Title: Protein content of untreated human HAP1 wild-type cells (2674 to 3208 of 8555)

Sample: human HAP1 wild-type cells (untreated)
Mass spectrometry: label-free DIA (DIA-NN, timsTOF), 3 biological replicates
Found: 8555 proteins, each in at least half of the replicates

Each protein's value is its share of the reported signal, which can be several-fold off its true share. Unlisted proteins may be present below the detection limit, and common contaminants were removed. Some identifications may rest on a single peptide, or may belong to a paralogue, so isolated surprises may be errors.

gene name	protein id	amount (ppm)
MORF4L1	Q9UBU8	72
OBI1	Q5W0B1	72
DDX51	Q8N8A6	72
POLE	Q07864	72
USP8	P40818	72
MED17	Q9NVC6	72
DERA	Q9Y315	72
DIDO1	Q9BTC0	72
PACSIN3	Q9UKS6	72
NFIC	P08651	72
FLAD1	Q8NFF5	72
ACAA1	P09110	72
ASPH	Q12797	72
PDPR	Q8NCN5	72
ULK3	Q6PHR2	72
AGPAT1	Q99943	72
GATAD2B	Q8WXI9	72
VKORC1L1	Q8N0U8	72
HPCAL1	P37235	72
GOLPH3	Q9H4A6	72
MYO5A	Q9Y4I1	72
MEMO1	Q9Y316	72
AMFR	Q9UKV5	72
SCYL2	Q6P3W7	72
ERO1A	Q96HE7	72
MRPL22	Q9NWU5	72
PBRM1	Q86U86	71
PDXP	Q96GD0	71
VPS33B	Q9H267	71
EXOC2	Q96KP1	71
ABI2	Q9NYB9	71
TM9SF4	Q92544	71
UBAP2	Q5T6F2	71
AP2S1	P53680	71
DNAAF10	Q96MX6	71
GLB1	P16278	71
MRPL13	Q9BYD1	71
POLRMT	O00411	71
CHTOP	Q9Y3Y2	71
PAXBP1	Q9Y5B6	71
SHPRH	Q149N8	71
SMARCC2	Q8TAQ2	71
LNPEP	Q9UIQ6	71
DNPEP	Q9ULA0	71
POP7	O75817	71
TJP2	Q9UDY2	71
RAB5A	P20339	71
WDFY1	Q8IWB7	71
RRAS2	P62070	71
CRABP1	P29762	71
TFB2M	Q9H5Q4	71
BIRC6	Q9NR09	71
ELF2	Q15723	71
POLR2C	P19387	71
MRPS10	P82664	71
DHRS2	Q13268	71
DDX10	Q13206	71
SCYL1	Q96KG9	71
TRIM22	Q8IYM9	70
GRAMD1A	Q96CP6	70
GNE	Q9Y223	70
UBLCP1	Q8WVY7	70
AKT1S1	Q96B36	70
WTAP	Q15007	70
LCLAT1	Q6UWP7	70
ARL2BP	Q9Y2Y0	70
CHMP1B	Q7LBR1	70
ZC3HC1	Q86WB0	70
KAT7	O95251	70
GMPR2	Q9P2T1	70
STX12	Q86Y82	70
DERL1	Q9BUN8	70
POLB	P06746	70
ATAD2	Q6PL18	70
PRRC2A	P48634	70
SRBD1	Q8N5C6	70
UBR5	O95071	70
TBCE	Q15813	70
TK1	P04183	70
PPIL4	Q8WUA2	70
SKP2	Q13309	70
PPIG	Q13427	70
URB1	O60287	70
C9orf78	Q9NZ63	70
VAMP3	Q15836	70
DNPH1	O43598	70
COA4	Q9NYJ1	70
AIFM2	Q9BRQ8	70
MCAT	Q8IVS2	70
CFAP298	P57076	70
TFCP2	Q12800	70
XRN1	Q8IZH2	70
NOSIP	Q9Y314	70
REXO2	Q9Y3B8	70
RABL3	Q5HYI8	70
COPRS	Q9NQ92	70
NENF	Q9UMX5	70
ZNF622	Q969S3	70
KIFC1	Q9BW19	70
PLEKHA5	Q9HAU0	70
GIT1	Q9Y2X7	70
SUMF2	Q8NBJ7	70
TRIM24	O15164	70
DHX8	Q14562	70
ISOC2	Q96AB3	70
ARMCX3	Q9UH62	70
YIPF6	Q96EC8	70
SETD3	Q86TU7	70
ACBD3	Q9H3P7	70
SKIC2	Q15477	70
JAM3	Q9BX67	70
C15orf39	Q6ZRI6	70
SCAMP4	Q969E2	69
MEA1	Q16626	69
GNAQ	P50148	69
CIAO2B	Q9Y3D0	69
GBA1	P04062	69
RBM7	Q9Y580	69
ATP5PF	P18859	69
SLC12A2	P55011	69
URB2	Q14146	69
LLGL1	Q15334	69
GTF2F2	P13984	69
GNL3L	Q9NVN8	69
QDPR	P09417	69
MYO3B	Q8WXR4	69
OGFR	Q9NZT2	69
ROMO1	P60602	69
NT5DC1	Q5TFE4	69
AKAP11	Q9UKA4	69
AKAP13	Q12802	69
KEAP1	Q14145	69
PSME3IP1	Q9GZU8	69
ARID2	Q68CP9	69
FECH	P22830	69
WASHC3	Q9Y3C0	69
SLC25A30	Q5SVS4	69
GTF3C5	Q9Y5Q8	69
MIX23	Q4VC31	69
RAP1GDS1	P52306	69
HACL1	Q9UJ83	69
RCOR1	Q9UKL0	69
NDUFB4	O95168	69
CDC27	P30260	69
CLIP1	P30622	69
NUBP1	P53384	69
KLHL18	O94889	69
USP16	Q9Y5T5	69
ERAP1	Q9NZ08	69
CD276	Q5ZPR3	68
SUPV3L1	Q8IYB8	68
SNRPE	P62304	68
C5orf22	Q49AR2	68
TOE1	Q96GM8	68
IBA57	Q5T440	68
MLH1	P40692	68
ATRIP	Q8WXE1	68
SDC1	P18827	68
XIAP	P98170	68
RPRD1B	Q9NQG5	68
TAMM41	Q96BW9	68
SATB1	Q01826	68
STK4	Q13043	68
BRAT1	Q6PJG6	68
SCML2	Q9UQR0	68
ESYT2	A0FGR8	68
POLR3F	Q9H1D9	68
CBLL1	Q75N03	68
BRD3	Q15059	68
CHEK1	O14757	68
RHOG	P84095	68
DDX31	Q9H8H2	68
TSC2	P49815	68
PTTG1IP	P53801	68
TSEN15	Q8WW01	68
TRMT1L	Q7Z2T5	68
LDAH	Q9H6V9	68
SDF4	Q9BRK5	68
NGDN	Q8NEJ9	68
GGA2	Q9UJY4	68
RHOT1	Q8IXI2	68
CIAO2A	Q9H5X1	68
RIOX2	Q8IUF8	68
LRBA	P50851	68
ALDH16A1	Q8IZ83	68
NDUFA6	P56556	68
P4HA2	O15460	67
AP3M2	P53677	67
FRYL	O94915	67
PCYT1A	P49585	67
CUL4A	Q13619	67
SCAF4	O95104	67
HIBADH	P31937	67
GLA	P06280	67
NRM	Q8IXM6	67
NSMCE1	Q8WV22	67
NVL	O15381	67
SPTBN2	O15020	67
C1orf52	Q8N6N3	67
KDM2A	Q9Y2K7	67
IQGAP3	Q86VI3	67
ADPRS	Q9NX46	67
DAP3	P51398	67
MMTAG2	Q9BU76	67
YIPF3	Q9GZM5	67
LSR	Q86X29	67
MOCS2	O96033	67
CHAMP1	Q96JM3	67
MRPS25	P82663	67
NBN	O60934	67
TRAPPC1	Q9Y5R8	67
KIF18B	Q86Y91	67
SH3GLB1	Q9Y371	67
BRI3BP	Q8WY22	67
RNF181	Q9P0P0	67
BABAM1	Q9NWV8	67
MRPL3	P09001	67
MORF4L2	Q15014	67
TCEAL4	Q96EI5	67
MRPL20	Q9BYC9	67
AP3S1	Q92572	67
NSD2	O96028	67
GNB1L	Q9BYB4	67
COMT	P21964	67
CUL5	Q93034	67
NUCB2	P80303	67
LRRC57	Q8N9N7	67
RWDD4	Q6NW29	67
YTHDF1	Q9BYJ9	67
FAHD2A	Q96GK7	66
SNAP23	O00161	66
PDCL	Q13371	66
NAP1L5	Q96NT1	66
NDC80	O14777	66
HIKESHI	Q53FT3	66
NOL7	Q9UMY1	66
OTX2	P32243	66
TSEN34	Q9BSV6	66
MAP3K7	O43318	66
SARS2	Q9NP81	66
LYSMD2	Q8IV50	66
USP19	O94966	66
SSU72	Q9NP77	66
WDR48	Q8TAF3	66
CENPE	Q02224	66
BCAS2	O75934	66
GSTK1	Q9Y2Q3	66
DCTN5	Q9BTE1	66
MPRIP	Q6WCQ1	66
GK	P32189	66
FKBP11	Q9NYL4	66
ASCC2	Q9H1I8	66
PCM1	Q15154	66
FOXK2	Q01167	66
FADS1	O60427	66
INTS1	Q8N201	66
CRELD2	Q6UXH1	66
PEA15	Q15121	66
C15orf61	A6NNL5	66
MRPL1	Q9BYD6	66
ESF1	Q9H501	66
PON2	Q15165	66
POLR3D	P05423	66
MRPL2	Q5T653	66
TACO1	Q9BSH4	66
DCTD	P32321	66
FNTA	P49354	66
NECAP1	Q8NC96	66
KIAA1143	Q96AT1	65
TRMT61A	Q96FX7	65
TRIP10	Q15642	65
ZW10	O43264	65
CMSS1	Q9BQ75	65
MRPS33	Q9Y291	65
GMPPA	Q96IJ6	65
WIPF3	A6NGB9	65
TXNL4A	P83876	65
REXO4	Q9GZR2	65
HAUS6	Q7Z4H7	65
GNPNAT1	Q96EK6	65
AUP1	Q9Y679	65
ARHGEF2	Q92974	65
ZC3HAV1L	Q96H79	65
NTHL1	P78549	65
PIGT	Q969N2	65
MYO10	Q9HD67	65
PML	P29590	65
PARP4	Q9UKK3	65
PAF1	Q8N7H5	65
VAMP7	P51809	65
NXT1	Q9UKK6	65
NUBP2	Q9Y5Y2	65
CD55	P08174	65
CCDC12	Q8WUD4	65
HNRNPLL	Q8WVV9	65
EED	O75530	65
ECD	O95905	65
LNPK	Q9C0E8	65
ACTMAP	Q5BKX5	65
SMARCD2	Q92925	65
RPRD1A	Q96P16	65
EXOSC7	Q15024	65
CCND3	P30281	65
ERI3	O43414	65
TAB1	Q15750	65
CTDSPL2	Q05D32	65
PPM1A	P35813	64
SEC61G	P60059	64
ARPP19	P56211	64
COPG2	Q9UBF2	64
PTPRF	P10586	64
CD9	P21926	64
SLC44A1	Q8WWI5	64
CD59	P13987	64
TMED3	Q9Y3Q3	64
FAM98A	Q8NCA5	64
SNUPN	O95149	64
STRN	O43815	64
ASCC3	Q8N3C0	64
PRKAA1	Q13131	64
NDUFAF3	Q9BU61	64
L3HYPDH	Q96EM0	64
ARHGAP1	Q07960	64
TMEM214	Q6NUQ4	64
VIPAS39	Q9H9C1	64
MGAT2	Q10469	64
RTCA	O00442	64
CENPH	Q9H3R5	64
TST	Q16762	64
TMX2	Q9Y320	64
TDRD3	Q9H7E2	64
MEAF6	Q9HAF1	64
C8orf33	Q9H7E9	64
RELA	Q04206	64
PRPF38B	Q5VTL8	64
BCL2L13	Q9BXK5	64
NEMF	O60524	64
PHF8	Q9UPP1	64
DHTKD1	Q96HY7	64
CHMP2A	O43633	64
TPM2	P07951	63
RBM6	P78332	63
LYRM7	Q5U5X0	63
RSL24D1	Q9UHA3	63
TRO	Q12816	63
NIBAN2	Q96TA1	63
MAX	P61244	63
RAC3	P60763	63
TMCO1	Q9UM00	63
TRIP6	Q15654	63
WDR6	Q9NNW5	63
GOPC	Q9HD26	63
SNX4	O95219	63
CDC16	Q13042	63
PARP2	Q9UGN5	63
DDAH1	O94760	63
GOLGB1	Q14789	63
ALDH1A2	O94788	63
NAA20	P61599	63
ZC3H13	Q5T200	63
TMA16	Q96EY4	63
LZIC	Q8WZA0	63
MTA3	Q9BTC8	63
NDUFB9	Q9Y6M9	63
INPPL1	O15357	63
KNOP1	Q1ED39	63
EIF2AK4	Q9P2K8	63
ELAVL2	Q12926	63
MAPK3	P27361	63
HIRIP3	Q9BW71	63
MID1IP1	Q9NPA3	63
SMAD1	Q15797	63
ASS1	P00966	63
ITGA2	P17301	63
ASAH1	Q13510	63
GPN3	Q9UHW5	63
CIT	O14578	63
KMT2A	Q03164	63
RBM5	P52756	63
MED20	Q9H944	63
NDUFAF7	Q7L592	63
CEP170	Q5SW79	63
PPT1	P50897	63
CARS2	Q9HA77	63
GATC	O43716	63
CWF19L2	Q2TBE0	62
GPT2	Q8TD30	62
STAT3	P40763	62
LTN1	O94822	62
GTF3C2	Q8WUA4	62
FOXRED1	Q96CU9	62
RAI14	Q9P0K7	62
SRPK2	P78362	62
RIPK1	Q13546	62
NFYB	P25208	62
CWC22	Q9HCG8	62
ITM2B	Q9Y287	62
NAF1	Q96HR8	62
RBM38	Q9H0Z9	62
TMED7	Q9Y3B3	62
ITGA4	P13612	62
ZC3H7B	Q9UGR2	62
TASOR	Q9UK61	62
KRI1	Q8N9T8	62
CCDC25	Q86WR0	62
TMEM106B	Q9NUM4	62
WLS	Q5T9L3	62
RAB31	Q13636	62
NCK2	O43639	62
POGLUT2	Q6UW63	62
SENP3	Q9H4L4	62
MRPL40	Q9NQ50	62
KATNA1	O75449	62
KLHL13	Q9P2N7	62
CNOT11	Q9UKZ1	62
USP47	Q96K76	62
TRMT6	Q9UJA5	61
DPM3	Q9P2X0	61
ORC5	O43913	61
NCBP2	P52298	61
CHD1L	Q86WJ1	61
LAMTOR4	Q0VGL1	61
CREBBP	Q92793	61
TUBGCP2	Q9BSJ2	61
IQGAP2	Q13576	61
DCAKD	Q8WVC6	61
NCDN	Q9UBB6	61
RMI1	Q9H9A7	61
ECI2	O75521	61
MIPEP	Q99797	61
ALG1	Q9BT22	61
ALPL	P05186	61
NSUN5	Q96P11	61
KIF13B	Q9NQT8	61
RABAC1	Q9UI14	61
ADAM10	O14672	61
SUN2	Q9UH99	61
HDAC6	Q9UBN7	61
DTL	Q9NZJ0	61
SPTY2D1	Q68D10	61
WASHC5	Q12768	61
TMX4	Q9H1E5	61
CFAP97	Q9P2B7	61
DHX38	Q92620	61
COASY	Q13057	61
PACS1	Q6VY07	61
SCARB1	Q8WTV0	61
UBE2H	P62256	61
NT5C2	P49902	61
BICD2	Q8TD16	61
GSTA4	O15217	61
ZC3H18	Q86VM9	61
CSRP2	Q16527	61
ZBED1	O96006	61
RUSF1	Q96GQ5	61
RAP2B	P61225	61
MARK3	P27448	61
DPP7	Q9UHL4	61
ARHGAP17	Q68EM7	61
PRPF39	Q86UA1	60
HSD17B7	P56937	60
LONP2	Q86WA8	60
NCAPD3	P42695	60
ZNF318	Q5VUA4	60
SPINT1	O43278	60
ATG7	O95352	60
ARMCX5	Q6P1M9	60
XRCC4	Q13426	60
MYCBP2	O75592	60
IVD	P26440	60
NUDT12	Q9BQG2	60
MRPL47	Q9HD33	60
HOOK3	Q86VS8	60
YIPF4	Q9BSR8	60
FAM136A	Q96C01	60
CCDC59	Q9P031	60
AGTRAP	Q6RW13	60
PTDSS1	P48651	60
BCL7C	Q8WUZ0	60
NF1	P21359	60
VPS13C	Q709C8	60
ERAL1	O75616	60
NAXE	Q8NCW5	60
ERGIC2	Q96RQ1	60
ACSL4	O60488	60
MAP2K4	P45985	60
CHID1	Q9BWS9	60
ZMYM2	Q9UBW7	60
MED24	O75448	60
SDE2	Q6IQ49	60
ACOT8	O14734	60
BPGM	P07738	60
TFB1M	Q8WVM0	60
AP1S2	P56377	60
SLC39A6	Q13433	60
CRTAP	O75718	60
CSNK1G3	Q9Y6M4	60
ASH2L	Q9UBL3	60
CDK6	Q00534	60
CDKN1B	P46527	59
SMAP1	Q8IYB5	59
TBP	P20226	59
ANKLE2	Q86XL3	59
DERL2	Q9GZP9	59
RPP38	P78345	59
PIGS	Q96S52	59
CSNK1D	P48730	59
WDR44	Q5JSH3	59
NAPRT	Q6XQN6	59
COG7	P83436	59
COA6	Q5JTJ3	59
INTS12	Q96CB8	59
ANAPC1	Q9H1A4	59
SHTN1	A0MZ66	59
PTPN23	Q9H3S7	59
OBSL1	O75147	59
GSK3A	P49840	59
WRAP53	Q9BUR4	59
TBC1D5	Q92609	59
PEX5	P50542	59
GOSR1	O95249	59
ACSS1	Q9NUB1	59
SPTLC2	O15270	59
MTARC1	Q5VT66	59
FLYWCH2	Q96CP2	59
RIOX1	Q9H6W3	59
CNOT9	Q92600	59
KIF15	Q9NS87	59
CORO1A	P31146	59
KIF20B	Q96Q89	59
CUX1	P39880	59
DNAJC19	Q96DA6	59
NUCB1	Q02818	59
LRRC8D	Q7L1W4	59
THOC5	Q13769	59